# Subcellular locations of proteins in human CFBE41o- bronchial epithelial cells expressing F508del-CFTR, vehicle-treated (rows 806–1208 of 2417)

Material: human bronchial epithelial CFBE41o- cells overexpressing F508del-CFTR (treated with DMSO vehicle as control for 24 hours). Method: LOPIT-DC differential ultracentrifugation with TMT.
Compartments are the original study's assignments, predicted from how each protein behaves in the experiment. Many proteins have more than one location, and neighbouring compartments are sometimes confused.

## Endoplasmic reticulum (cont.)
Gene	Protein id	Protein name	Note
EMC1	Q8N766	ER membrane protein complex subunit 1	
EMC10	M0R2A0	ER membrane protein complex subunit 10	
EMC3	Q9P0I2	ER membrane protein complex subunit 3	
EMC4	Q5J8M3	ER membrane protein complex subunit 4	
EMC7	Q9NPA0	Endoplasmic reticulum membrane protein complex subunit 7	
EMC8	O43402	ER membrane protein complex subunit 8	
EPHX1	P07099	Epoxide hydrolase 1	
ERAP1	Q9NZ08	Endoplasmic reticulum aminopeptidase 1	
ERLEC1	Q96DZ1	Endoplasmic reticulum lectin 1	
ERLIN1	O75477	Erlin-1	
ERLIN2	O94905	Erlin-2	
ERMP1	Q7Z2K6	Endoplasmic reticulum metallopeptidase 1	
ERO1A	Q96HE7	ERO1-like protein alpha	
ERP29	P30040	Endoplasmic reticulum resident protein 29	
ERP44	Q9BS26	Endoplasmic reticulum resident protein 44	
ESYT1	Q9BSJ8	Extended synaptotagmin-1	
EXT2	Q93063	Exostosin-2	
F8W031	F8W031	DUF3456 domain-containing protein	
FADS1	A0A0A0MR51	Acyl-CoA (8-3)-desaturase	
FADS2	O95864	Acyl-CoA 6-desaturase	
FAF2	Q96CS3	FAS-associated factor 2	
FAT1	Q14517	Protocadherin Fat 1	UniProt gives cell membrane and nucleus
FDFT1	P37268	Squalene synthase	
FKBP2	P26885	Peptidyl-prolyl cis-trans isomerase FKBP2	
FKBP8	Q14318	Peptidyl-prolyl cis-trans isomerase FKBP8	UniProt gives mitochondrion
FNDC3A	Q9Y2H6	Fibronectin type-III domain-containing protein 3A	UniProt gives Golgi
FNDC3B	Q53EP0	Fibronectin type III domain-containing protein 3B	
GANAB	Q14697	Neutral alpha-glucosidase AB	
GPR89B	P0CG08	Golgi pH regulator B	UniProt gives Golgi
GPX8	Q8TED1	Probable glutathione peroxidase 8	
GRAMD2B	Q96HH9	GRAM domain-containing protein 2B	
HACD3	Q9P035	Very-long-chain (3R)-3-hydroxyacyl-CoA dehydratase 3	
HM13	Q8TCT9	Signal peptide peptidase	
HMGCR	P04035	3-hydroxy-3-methylglutaryl-coenzyme A reductase	
HMOX2	A0A087WT44	heme oxygenase (biliverdin-producing)	
HSD17B12	Q53GQ0	Very-long-chain 3-oxoacyl-CoA reductase	
HSD17B7	P56937	3-keto-steroid reductase/17-beta-hydroxysteroid dehydrogenase 7	
HSP90B1	P14625	Endoplasmin	
HSPA5	P11021	Endoplasmic reticulum chaperone BiP	
HYOU1	Q9Y4L1	Hypoxia up-regulated protein 1	
IGFBP7	Q16270	Insulin-like growth factor-binding protein 7	UniProt gives secreted
IKBIP	Q70UQ0	Inhibitor of nuclear factor kappa-B kinase-interacting protein	
ILVBL	A1L0T0	2-hydroxyacyl-CoA lyase 2	
ITGB4	P16144	Integrin beta-4	UniProt gives cell membrane and cell junction
JAGN1	Q8N5M9	Protein jagunal homolog 1	
KLK6	Q92876	Kallikrein-6	
KTN1	Q86UP2	Kinectin	
LAMA5	O15230	Laminin subunit alpha-5	UniProt gives secreted and extracellular space
LAMB1	P07942	Laminin subunit beta-1	UniProt gives secreted and extracellular space
LAMB3	Q13751	Laminin subunit beta-3	UniProt gives secreted and extracellular space
LAMC1	P11047	Laminin subunit gamma-1	UniProt gives secreted and extracellular space
LCLAT1	Q6UWP7	Lysocardiolipin acyltransferase 1	
LNPK	Q9C0E8	Endoplasmic reticulum junction formation protein lunapark	
LPCAT1	Q8NF37	Lysophosphatidylcholine acyltransferase 1	
LPCAT2	Q7L5N7	Lysophosphatidylcholine acyltransferase 2	
LPGAT1	Q92604	Acyl-CoA:lysophosphatidylglycerol acyltransferase 1	
LRPAP1	P30533	Alpha-2-macroglobulin receptor-associated protein	
LRRC59	Q96AG4	Leucine-rich repeat-containing protein 59	
LSG1	Q9H089	Large subunit GTPase 1 homolog	
LSS	P48449	Lanosterol synthase	
MAGT1	Q9H0U3	Dolichyl-diphosphooligosaccharide--protein glycosyltransferase subunit MAGT1	
MANF	P55145	Mesencephalic astrocyte-derived neurotrophic factor	
MARCHF6	O60337	E3 ubiquitin-protein ligase MARCHF6	
MBOAT7	Q96N66	Membrane-bound acylglycerophosphatidylinositol O-acyltransferase MBOAT7	
MESD	Q14696	LRP chaperone MESD	
MEST	Q5EB52	Mesoderm-specific transcript homolog protein	
MIA2	G3V599	Melanoma inhibitory activity protein 2	
MIA3	Q5JRA6	Transport and Golgi organization protein 1 homolog	
MINPP1	Q9UNW1	Multiple inositol polyphosphate phosphatase 1	
MLEC	Q14165	Malectin	
MOGS	Q13724	Mannosyl-oligosaccharide glucosidase	
MOSPD2	Q8NHP6	Motile sperm domain-containing protein 2	
MSMO1	Q15800	Methylsterol monooxygenase 1	
MTDH	Q86UE4	Protein LYRIC	
NAT14	Q8WUY8	Probable N-acetyltransferase 14	
NBAS	A2RRP1	NBAS subunit of NRZ tethering complex	
NCLN	Q969V3	BOS complex subunit NCLN	
NENF	Q9UMX5	Neudesin	
NFXL1	Q6ZNB6	NF-X1-type zinc finger protein NFXL1	
NOMO2	Q5JPE7	BOS complex subunit NOMO2	
NSDHL	Q15738	Sterol-4-alpha-carboxylate 3-dehydrogenase, decarboxylating	
Nbla03646	Q3LIE7	Delta(24)-sterol reductase	
ODR4	Q5SWX8	Protein odr-4 homolog	
OS9	Q13438	Protein OS-9	
OSBPL8	Q9BZF1	Oxysterol-binding protein-related protein 8	
P4HB	P07237	Protein disulfide-isomerase	
PBXIP1	Q96AQ6	Pre-B-cell leukemia transcription factor-interacting protein 1	UniProt gives cytoplasm and cytoskeleton
PCYOX1	Q9UHG3	Prenylcysteine oxidase 1	UniProt gives lysosome
PDIA3	P30101	Protein disulfide-isomerase A3	
PDIA4	P13667	Protein disulfide-isomerase A4	
PDIA5	Q14554	Protein disulfide-isomerase A5	
PDZD8	Q8NEN9	PDZ domain-containing protein 8	
PGRMC1	O00264	Membrane-associated progesterone receptor component 1	
PGRMC2	O15173	Membrane-associated progesterone receptor component 2	
PIGK	Q92643	GPI-anchor transamidase	
PIGS	Q96S52	GPI-anchor transamidase component PIGS	
PIGT	A0A1W2PNP0	Phosphatidylinositol glycan anchor biosynthesis class T	
PKMYT1	Q99640	Membrane-associated tyrosine- and threonine-specific cdc2-inhibitory kinase	
PNPLA6	Q8IY17	Patatin-like phospholipase domain-containing protein 6	
POFUT1	Q9H488	GDP-fucose protein O-fucosyltransferase 1	
POGLUT1	Q8NBL1	Protein O-glucosyltransferase 1	
POGLUT3	Q7Z4H8	Protein O-glucosyltransferase 3	
PON2	A0A0J9YXF2	Paraoxonase	
POR	P16435	NADPH--cytochrome P450 reductase	
PPIB	P23284	Peptidyl-prolyl cis-trans isomerase B	
PREB	Q9HCU5	Guanine nucleotide-exchange factor SEC12	
PTPN1	P18031	Tyrosine-protein phosphatase non-receptor type 1	
PXDN	Q92626	Peroxidasin homolog	
RAB5IF	Q9BUV8	GEL complex subunit OPTI	
RCN1	Q15293	Reticulocalbin-1	
RCN2	Q14257	Reticulocalbin-2	
RDH11	Q8TC12	Retinol dehydrogenase 11	
RETSAT	Q6NUM9	All-trans-retinol 13,14-reductase	
RPN1	P04843	Dolichyl-diphosphooligosaccharide--protein glycosyltransferase subunit 1	
RPN2	P04844	Dolichyl-diphosphooligosaccharide--protein glycosyltransferase subunit 2	
RRBP1	Q9P2E9	Ribosome-binding protein 1	
SACM1L	Q9NTJ5	Phosphatidylinositol-3-phosphatase SAC1	
SCFD2	Q8WU76	Sec1 family domain-containing protein 2	
SDF2	Q99470	Stromal cell-derived factor 2	UniProt gives secreted
SEC11A	H0YNG3	Signal peptidase complex catalytic subunit SEC11	
SEC22B	O75396	Vesicle-trafficking protein SEC22b	
SEC61A1	B4DR61	SEC61 translocon subunit alpha 1	
SEC62	Q99442	Translocation protein SEC62	
SEC63	Q9UGP8	Translocation protein SEC63 homolog	
SEL1L	Q9UBV2	Protein sel-1 homolog 1	
SELENOS	Q9BQE4	Selenoprotein S	
SERPINH1	P50454	Serpin H1	
SGPL1	O95470	Sphingosine-1-phosphate lyase 1	
SLC27A2	O14975	Long-chain fatty acid transport protein 2	
SLC27A3	Q5K4L6	Long-chain fatty acid transport protein 3	UniProt gives mitochondrion
SLC27A4	Q6P1M0	Long-chain fatty acid transport protein 4	
SLC33A1	O00400	Acetyl-coenzyme A transporter 1	
SLMAP	Q14BN4	Sarcolemmal membrane-associated protein	
SOAT1	P35610	Sterol O-acyltransferase 1	
SPARC	P09486	SPARC	UniProt gives secreted and extracellular space
SPCS1	Q9Y6A9	Signal peptidase complex subunit 1	
SPCS3	P61009	Signal peptidase complex subunit 3	
SPTLC1	O15269	Serine palmitoyltransferase 1	
SPTLC2	O15270	Serine palmitoyltransferase 2	
SQLE	Q14534	Squalene monooxygenase	
SRPRA	P08240	Signal recognition particle receptor subunit alpha	
SRPRB	Q9Y5M8	Signal recognition particle receptor subunit beta	
SSR1	P43307	Translocon-associated protein subunit alpha	
SSR4	P51571	Translocon-associated protein subunit delta	
STIM1	Q13586	Stromal interaction molecule 1	
STT3A	P46977	Dolichyl-diphosphooligosaccharide--protein glycosyltransferase subunit STT3A	
STT3B	Q8TCJ2	Dolichyl-diphosphooligosaccharide--protein glycosyltransferase subunit STT3B	
STX18	Q9P2W9	Syntaxin-18	
SUMF1	Q8NBK3	Formylglycine-generating enzyme	
SUMF2	Q8NBJ7	Inactive C-alpha-formylglycine-generating enzyme 2	
TAP1	Q03518	Antigen peptide transporter 1	
TAP2	X5CMH5	Antigen peptide transporter 2	
TBL2	Q9Y4P3	Transducin beta-like protein 2	
TECR	Q9NZ01	Very-long-chain enoyl-CoA reductase	
TEX264	Q9Y6I9	Testis-expressed protein 264	
TGFB1	P01137	Transforming growth factor beta-1 proprotein	UniProt gives secreted and extracellular space
THBS1	P07996	Thrombospondin-1	
THEM6	Q8WUY1	Protein THEM6	UniProt gives secreted
TMEM109	Q9BVC6	Voltage-gated monoatomic cation channel TMEM109	
TMEM128	Q5BJH2	Transmembrane protein 128	
TMEM214	Q6NUQ4	Transmembrane protein 214	
TMEM230	Q96A57	Transmembrane protein 230	
TMEM33	D6RAA6	Transmembrane protein 33	
TMEM38B	Q9NVV0	Trimeric intracellular cation channel type B	
TMEM43	Q9BTV4	Transmembrane protein 43	
TMEM97	Q5BJF2	Sigma intracellular receptor 2	
TMTC3	Q6ZXV5	Protein O-mannosyl-transferase TMTC3	
TMX1	Q9H3N1	Thioredoxin-related transmembrane protein 1	
TMX3	Q96JJ7	Protein disulfide-isomerase TMX3	
TOR1A	O14656	Torsin-1A	
TOR1AIP2	Q8NFQ8	Torsin-1A-interacting protein 2	
TOR1B	O14657	Torsin-1B	
TOR3A	Q9H497	Torsin-3A	
TOR4A	Q9NXH8	Torsin-4A	
TRAM1	Q15629	Translocating chain-associated membrane protein 1	
TTC17	Q96AE7	Tetratricopeptide repeat protein 17	UniProt gives cytoplasm and cell membrane
TXNDC12	O95881	Thioredoxin domain-containing protein 12	
TXNDC5	Q8NBS9	Thioredoxin domain-containing protein 5	
TYW1	Q9NV66	S-adenosyl-L-methionine-dependent tRNA 4-demethylwyosine synthase TYW1	
UBAC2	Q8NBM4	Ubiquitin-associated domain-containing protein 2	
UBE2J1	Q9Y385	Ubiquitin-conjugating enzyme E2 J1	
UBXN4	Q92575	UBX domain-containing protein 4	
UFL1	O94874	E3 UFM1-protein ligase 1	
UFSP2	Q9NUQ7	Ufm1-specific protease 2	
UGGT1	Q9NYU2	UDP-glucose:glycoprotein glucosyltransferase 1	
VAPA	Q9P0L0	Vesicle-associated membrane protein-associated protein A	
VAPB	O95292	Vesicle-associated membrane protein-associated protein B/C	
VEZT	F8W8C2	Vezatin	
VMA21	Q3ZAQ7	Vacuolar ATPase assembly integral membrane protein VMA21	
VMP1	Q96GC9	Vacuole membrane protein 1	
WFS1	O76024	Wolframin	
XXYLT1	Q8NBI6	Xyloside xylosyltransferase 1	
ZMPSTE24	O75844	CAAX prenyl protease 1 homolog	

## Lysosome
Gene	Protein id	Protein name	Note
ASAH1	A0A1B0GW68	Acid ceramidase	
CPVL	Q9H3G5	Probable serine carboxypeptidase CPVL	
CTSA	P10619	Lysosomal protective protein	
CTSB	P07858	Cathepsin B	
CTSD	A0A1B0GVD5	Cathepsin D	
DNASE2	O00115	Deoxyribonuclease-2-alpha	
DPP7	Q9UHL4	Dipeptidyl peptidase 2	
FUCA1	P04066	Tissue alpha-L-fucosidase	
GAA	P10253	Lysosomal alpha-glucosidase	
GALNS	P34059	N-acetylgalactosamine-6-sulfatase	
GGH	Q92820	Gamma-glutamyl hydrolase	
GLA	P06280	Alpha-galactosidase A	
GLB1	P16278	Beta-galactosidase	
GM2A	P17900	Ganglioside GM2 activator	
GNS	P15586	N-acetylglucosamine-6-sulfatase	
HEXA	P06865	Beta-hexosaminidase subunit alpha	
HEXB	P07686	Beta-hexosaminidase subunit beta	
LAMP1	P11279	Lysosome-associated membrane glycoprotein 1	
LGALS3BP	Q08380	Galectin-3-binding protein	UniProt gives secreted and extracellular space
LIPA	A0A0A0MT32	Lipase A, lysosomal acid type	
MAN2B1	O00754	Lysosomal alpha-mannosidase	
NAAA	Q02083	N-acylethanolamine-hydrolyzing acid amidase	
NAGLU	P54802	Alpha-N-acetylglucosaminidase	
NPC2	G3V3E8	NPC intracellular cholesterol transporter 2	
PLBD2	Q8NHP8	Putative phospholipase B-like 2	
PLD3	Q8IV08	5'-3' exonuclease PLD3	
PPT1	A0A286YFF7	Palmitoyl-protein thioesterase 1	
PRCP	P42785	Lysosomal Pro-X carboxypeptidase	
RNASET2	D6RHI9	Ribonuclease T2	
SCARB2	A0A1W2PQR6	Scavenger receptor class B member 2	
SCPEP1	Q9HB40	Retinoid-inducible serine carboxypeptidase	UniProt gives secreted
STK11IP	Q8N1F8	Serine/threonine-protein kinase 11-interacting protein	UniProt gives cytoplasm
TPP1	O14773	Tripeptidyl-peptidase 1	

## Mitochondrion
Symbol	Protein id	Name	Note
AARS2	Q5JTZ9	Alanine--tRNA ligase, mitochondrial	
ABCB10	Q9NRK6	ATP-binding cassette sub-family B member 10, mitochondrial	
ABHD10	Q9NUJ1	Palmitoyl-protein thioesterase ABHD10, mitochondrial	
ABHD11	Q8NFV4	sn-1-specific diacylglycerol lipase ABHD11	
ACAA2	P42765	3-ketoacyl-CoA thiolase, mitochondrial	
ACAD9	Q9H845	Complex I assembly factor ACAD9, mitochondrial	
ACADM	Q5T4U5	Medium-chain specific acyl-CoA dehydrogenase, mitochondrial	
ACADSB	P45954	Short/branched chain specific acyl-CoA dehydrogenase, mitochondrial	
ACADVL	P49748	Very long-chain specific acyl-CoA dehydrogenase, mitochondrial	
ACAT1	P24752	Acetyl-CoA acetyltransferase, mitochondrial	
ACSF2	E9PF16	Medium-chain acyl-CoA ligase ACSF2, mitochondrial	
AFG3L2	Q9Y4W6	Mitochondrial inner membrane m-AAA protease component AFG3L2	
AIFM1	O95831	Apoptosis-inducing factor 1, mitochondrial	
AK2	P54819	Adenylate kinase 2, mitochondrial	
AK3	Q9UIJ7	GTP:AMP phosphotransferase AK3, mitochondrial	
AK4	P27144	Adenylate kinase 4, mitochondrial	
ALDH1B1	P30837	Aldehyde dehydrogenase X, mitochondrial	
ALDH1L2	Q3SY69	Mitochondrial 10-formyltetrahydrofolate dehydrogenase	
ALDH6A1	Q02252	Methylmalonate-semialdehyde/malonate-semialdehyde dehydrogenase [acylating], mitochondrial	
APOOL	Q6UXV4	MICOS complex subunit MIC27	
ATAD3A	Q9NVI7	ATPase family AAA domain-containing protein 3A	
ATP5F1A	P25705	ATP synthase F(1) complex subunit alpha, mitochondrial	
ATP5F1B	P06576	ATP synthase F(1) complex subunit beta, mitochondrial	
ATP5F1C	P36542	ATP synthase F(1) complex subunit gamma, mitochondrial	
ATP5F1D	P30049	ATP synthase F(1) complex subunit delta, mitochondrial	
ATP5ME	P56385	ATP synthase F(0) complex subunit e, mitochondrial	
ATP5PB	P24539	ATP synthase peripheral stalk subunit b, mitochondrial	
ATP5PD	O75947	ATP synthase peripheral stalk subunit d, mitochondrial	
ATP5PF	P18859	ATP synthase peripheral stalk subunit F6, mitochondrial	
BCAT2	M0QXF9	Branched-chain-amino-acid aminotransferase	
BCS1L	Q9Y276	Mitochondrial chaperone BCS1	
BDH1	Q02338	D-beta-hydroxybutyrate dehydrogenase, mitochondrial	
CARS2	Q9HA77	Probable cysteine--tRNA ligase, mitochondrial	
CDK5RAP1	Q96SZ6	Mitochondrial tRNA methylthiotransferase CDK5RAP1	
CLPB	Q9H078	Mitochondrial disaggregase	
CLPP	Q16740	ATP-dependent Clp protease proteolytic subunit, mitochondrial	
CLPX	O76031	ATP-dependent clpX-like chaperone, mitochondrial	
COX4I1	P13073	Cytochrome c oxidase subunit 4 isoform 1, mitochondrial	
COX5B	P10606	Cytochrome c oxidase subunit 5B, mitochondrial	
COX6C	P09669	Cytochrome c oxidase subunit 6C	
CPOX	P36551	Oxygen-dependent coproporphyrinogen-III oxidase, mitochondrial	
CPT2	P23786	Carnitine O-palmitoyltransferase 2, mitochondrial	
CS	O75390	Citrate synthase, mitochondrial	
CYCS	C9JFR7	Cytochrome c	
DAP3	P51398	Small ribosomal subunit protein mS29	
DARS2	Q6PI48	Aspartate--tRNA ligase, mitochondrial	
DBT	P11182	Lipoamide acyltransferase component of branched-chain alpha-keto acid dehydrogenase complex, mitochondrial	
DECR1	Q16698	2,4-dienoyl-CoA reductase [(3E)-enoyl-CoA-producing], mitochondrial	
DLAT	P10515	Dihydrolipoyllysine-residue acetyltransferase component of pyruvate dehydrogenase complex, mitochondrial	
DLD	E9PEX6	Dihydrolipoyl dehydrogenase	
DLST	P36957	Dihydrolipoyllysine-residue succinyltransferase component of 2-oxoglutarate dehydrogenase complex, mitochondrial	
EARS2	Q5JPH6	Nondiscriminating glutamyl-tRNA synthetase EARS2, mitochondrial	
ECHS1	P30084	Enoyl-CoA hydratase, mitochondrial	
ECI1	P42126	Enoyl-CoA delta isomerase 1, mitochondrial	
ETFA	P13804	Electron transfer flavoprotein subunit alpha, mitochondrial	
ETFB	P38117	Electron transfer flavoprotein subunit beta	
ETHE1	O95571	Persulfide dioxygenase ETHE1, mitochondrial	
F5H5P2	F5H5P2	2-oxoisovalerate dehydrogenase subunit alpha	
FAM162A	F8W7Q4	Protein FAM162A	
FASTKD2	Q9NYY8	FAST kinase domain-containing protein 2, mitochondrial	
FECH	P22830	Ferrochelatase, mitochondrial	
FOXRED1	Q96CU9	FAD-dependent oxidoreductase domain-containing protein 1	
FXN	Q16595	Frataxin, mitochondrial	
GCDH	Q92947	Glutaryl-CoA dehydrogenase, mitochondrial	
GCSH	A0A1W2PQV2	Glycine cleavage system protein H	
GFM1	Q96RP9	Elongation factor G, mitochondrial	
GLUD1	P00367	Glutamate dehydrogenase 1, mitochondrial	
GOT2	P00505	Aspartate aminotransferase, mitochondrial	
GPD2	P43304	Glycerol-3-phosphate dehydrogenase, mitochondrial	
GPT2	Q8TD30	Alanine aminotransferase 2	
GRPEL1	Q9HAV7	GrpE protein homolog 1, mitochondrial	
GTPBP10	A4D1E9	GTP-binding protein 10	UniProt gives nucleus and nucleolus
HADH	Q16836	Hydroxyacyl-coenzyme A dehydrogenase, mitochondrial	
HADHA	P40939	Trifunctional enzyme subunit alpha, mitochondrial	
HIBADH	P31937	3-hydroxyisobutyrate dehydrogenase, mitochondrial	
HIBCH	Q6NVY1	3-hydroxyisobutyryl-CoA hydrolase, mitochondrial	
HINT2	Q9BX68	Adenosine 5'-monophosphoramidase HINT2	
HSD17B10	Q99714	3-hydroxyacyl-CoA dehydrogenase type-2	
HSPE1	P61604	10 kDa heat shock protein, mitochondrial	
IARS2	Q9NSE4	Isoleucine--tRNA ligase, mitochondrial	
IDH2	P48735	Isocitrate dehydrogenase [NADP], mitochondrial	
IDH3A	P50213	Isocitrate dehydrogenase [NAD] subunit alpha, mitochondrial	
IDH3B	O43837	Isocitrate dehydrogenase [NAD] subunit beta, mitochondrial	
IVD	P26440	Isovaleryl-CoA dehydrogenase, mitochondrial	
L2HGDH	Q9H9P8	L-2-hydroxyglutarate dehydrogenase, mitochondrial	
LACTB	P83111	Serine beta-lactamase-like protein LACTB, mitochondrial	
LETM1	O95202	Mitochondrial proton/calcium exchanger protein	
LONP1	K7EKE6	Lon protease homolog, mitochondrial	
LRPPRC	P42704	Leucine-rich PPR motif-containing protein, mitochondrial	
MCCC2	Q9HCC0	Methylcrotonoyl-CoA carboxylase beta chain, mitochondrial	
MDH2	P40926	Malate dehydrogenase, mitochondrial	
ME2	P23368	NAD-dependent malic enzyme, mitochondrial	
MGME1	Q9BQP7	Mitochondrial genome maintenance exonuclease 1	
MIPEP	Q99797	Mitochondrial intermediate peptidase	
MKKS	Q9HB66	Alternative protein MKKS	
MMAB	Q96EY8	Corrinoid adenosyltransferase MMAB	
MMUT	P22033	Methylmalonyl-CoA mutase, mitochondrial	
MRPL1	Q9BYD6	Large ribosomal subunit protein uL1m	
MRPL12	P52815	Large ribosomal subunit protein bL12m	
MRPL13	Q9BYD1	Large ribosomal subunit protein uL13m	
MRPL14	Q6P1L8	Large ribosomal subunit protein uL14m	
MRPL16	Q9NX20	Large ribosomal subunit protein uL16m	
MRPL19	P49406	Large ribosomal subunit protein bL19m	
MRPL20	Q9BYC9	Large ribosomal subunit protein bL20m	
MRPL24	Q96A35	Large ribosomal subunit protein uL24m	
MRPL4	Q9BYD3	Large ribosomal subunit protein uL4m	
MRPL43	Q8N983	Large ribosomal subunit protein mL43	
MRPL44	Q9H9J2	Large ribosomal subunit protein mL44	
MRPL45	A0A087X2D5	Large ribosomal subunit protein mL45	
MRPL48	Q96GC5	Large ribosomal subunit protein mL48	
MRPL49	Q13405	Large ribosomal subunit protein mL49	
MRPS22	P82650	Small ribosomal subunit protein mS22	
MRPS25	P82663	Small ribosomal subunit protein mS25	
MRPS27	G5EA06	Small ribosomal subunit protein mS27	
MRPS35	P82673	Small ribosomal subunit protein mS35	
MRPS5	P82675	Small ribosomal subunit protein uS5m	
MRPS7	Q9Y2R9	Small ribosomal subunit protein uS7m	
MT-CO2	P00403	Cytochrome c oxidase subunit 2	
MTHFD1L	A0A087WVM4	Monofunctional C1-tetrahydrofolate synthase, mitochondrial	
MTHFD2	P13995	Bifunctional methylenetetrahydrofolate dehydrogenase/cyclohydrolase, mitochondrial	
MTIF2	P46199	Translation initiation factor IF-2, mitochondrial	
MTPAP	Q9NVV4	Poly(A) RNA polymerase, mitochondrial	
NDUFA10	O95299	NADH dehydrogenase [ubiquinone] 1 alpha subcomplex subunit 10, mitochondrial	
NDUFA12	Q9UI09	NADH dehydrogenase [ubiquinone] 1 alpha subcomplex subunit 12	
NDUFA13	K7EJE1	NADH dehydrogenase [ubiquinone] 1 alpha subcomplex subunit 13	
NDUFA2	O43678	NADH dehydrogenase [ubiquinone] 1 alpha subcomplex subunit 2	
NDUFA5	Q16718	NADH dehydrogenase [ubiquinone] 1 alpha subcomplex subunit 5	
NDUFA9	Q16795	NADH dehydrogenase [ubiquinone] 1 alpha subcomplex subunit 9, mitochondrial	
NDUFAF2	Q8N183	NADH dehydrogenase [ubiquinone] 1 alpha subcomplex assembly factor 2	
NDUFB4	O95168	NADH dehydrogenase [ubiquinone] 1 beta subcomplex subunit 4	
NDUFB5	O43674	NADH dehydrogenase [ubiquinone] 1 beta subcomplex subunit 5, mitochondrial	
NDUFS1	P28331	NADH-ubiquinone oxidoreductase 75 kDa subunit, mitochondrial	
NDUFS2	O75306	NADH dehydrogenase [ubiquinone] iron-sulfur protein 2, mitochondrial	
NDUFS3	O75489	NADH dehydrogenase [ubiquinone] iron-sulfur protein 3, mitochondrial	
NDUFS4	O43181	NADH dehydrogenase [ubiquinone] iron-sulfur protein 4, mitochondrial	
NDUFV1	G3V0I5	NADH dehydrogenase [ubiquinone] flavoprotein 1, mitochondrial	
NFS1	Q9Y697	Cysteine desulfurase	
NFU1	Q9UMS0	NFU1 iron-sulfur cluster scaffold homolog, mitochondrial	
NNT	Q13423	NAD(P) transhydrogenase, mitochondrial	
NOA1	Q8NC60	Nitric oxide-associated protein 1	
NUBPL	Q8TB37	Iron-sulfur cluster transfer protein NUBPL	
OAT	P04181	Ornithine aminotransferase, mitochondrial	
OGDH	E9PDF2	2-oxoglutarate dehydrogenase complex component E1	
OPA1	O60313	Dynamin-like GTPase OPA1, mitochondrial	
OXCT1	P55809	Succinyl-CoA:3-ketoacid coenzyme A transferase 1, mitochondrial	
PC	P11498	Pyruvate carboxylase, mitochondrial	
PCK2	Q16822	Phosphoenolpyruvate carboxykinase [GTP], mitochondrial	
PDHA1	P08559	Pyruvate dehydrogenase E1 component subunit alpha, somatic form, mitochondrial	
PDHB	P11177	Pyruvate dehydrogenase E1 component subunit beta, mitochondrial	
PDHX	O00330	Pyruvate dehydrogenase protein X component, mitochondrial	
PDP1	Q9P0J1	[Pyruvate dehydrogenase [acetyl-transferring]]-phosphatase 1, mitochondrial	
PITRM1	Q5JRX3	Presequence protease, mitochondrial	
PMPCA	Q10713	Mitochondrial-processing peptidase subunit alpha	
PMPCB	O75439	Mitochondrial-processing peptidase subunit beta	
PNPT1	Q8TCS8	Polyribonucleotide nucleotidyltransferase 1, mitochondrial	
POLDIP2	Q9Y2S7	Polymerase delta-interacting protein 2	
PRDX3	P30048	Thioredoxin-dependent peroxide reductase, mitochondrial	
PRORP	O15091	Mitochondrial ribonuclease P catalytic subunit	
PTCD3	Q96EY7	Small ribosomal subunit protein mS39	
PTGES2	Q9H7Z7	Prostaglandin E synthase 2	UniProt gives Golgi and cytoplasm
PYCR1	P32322	Pyrroline-5-carboxylate reductase 1, mitochondrial	
PYCR2	Q96C36	Pyrroline-5-carboxylate reductase 2	
SAMM50	Q9Y512	Sorting and assembly machinery component 50 homolog	
SARS2	M0QWZ7	Serine--tRNA ligase, mitochondrial	
SDHA	P31040	Succinate dehydrogenase [ubiquinone] flavoprotein subunit, mitochondrial	
SDHB	P21912	Succinate dehydrogenase [ubiquinone] iron-sulfur subunit, mitochondrial	
SHMT2	P34897	Serine hydroxymethyltransferase, mitochondrial	
SLC25A1	P53007	Tricarboxylate transport protein, mitochondrial	
SLC25A11	Q02978	Mitochondrial 2-oxoglutarate/malate carrier protein	
SLC25A13	Q9UJS0	Electrogenic aspartate/glutamate antiporter SLC25A13, mitochondrial	
SLC25A24	Q6NUK1	Mitochondrial adenyl nucleotide antiporter SLC25A24	
SLC25A3	Q00325	Solute carrier family 25 member 3	
SLC25A4	P12235	ADP/ATP translocase 1	
SLC25A5	P05141	ADP/ATP translocase 2	
SLC25A6	P12236	ADP/ATP translocase 3	
SOD2	P04179	Superoxide dismutase [Mn], mitochondrial	
SSBP1	Q04837	Single-stranded DNA-binding protein, mitochondrial	